E3 ubiquitin-protein ligase (RSP5) in Candida albicans

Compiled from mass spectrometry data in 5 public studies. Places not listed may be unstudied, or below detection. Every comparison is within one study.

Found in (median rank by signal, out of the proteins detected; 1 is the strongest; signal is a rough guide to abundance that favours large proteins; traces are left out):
cultured cells  no. 1100 of 3600 (3 studies, 740 to 1600)
bone marrow-derived macrophages (Mus musculus with Candida albicans)  no. 3100 of 9300 (1 study)

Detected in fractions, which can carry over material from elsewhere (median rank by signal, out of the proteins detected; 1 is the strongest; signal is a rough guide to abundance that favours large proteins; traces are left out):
cultured cells, mitochondria  no. 410 of 2000 (1 study)